# CG1532, CG1532, isoform A in Drosophila melanogaster

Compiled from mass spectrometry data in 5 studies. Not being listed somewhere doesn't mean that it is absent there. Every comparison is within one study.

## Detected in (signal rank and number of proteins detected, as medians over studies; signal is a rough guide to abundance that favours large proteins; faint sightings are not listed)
- midgut; no. 430 of 1400 (1 study)
- S2R+ cells; no. 940 of 4200 (1 study)
- whole body; no. 950 of 3100 (1 study)
- head; no. 1600 of 5300 (1 study)
- male accessory gland; no. 970 of 1600 (1 study)
- female reproductive tract; no. 1000 of 1700 (1 study)